Tc00.1047053510943.50 Multifunctional fusion protein, Trypanosoma cruzi

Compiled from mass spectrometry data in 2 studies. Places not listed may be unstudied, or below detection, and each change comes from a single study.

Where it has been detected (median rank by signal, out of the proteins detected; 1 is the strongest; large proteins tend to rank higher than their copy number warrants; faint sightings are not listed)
* epimastigotes: no. 270 of 7500 (1 study)
* cultured cells: no. 280 of 1900 (1 study)
* amastigotes: no. 540 of 4700 (1 study)
* trypomastigotes: no. 490 of 3400 (1 study)
* cultured cells: no. 520 of 1900 (1 study)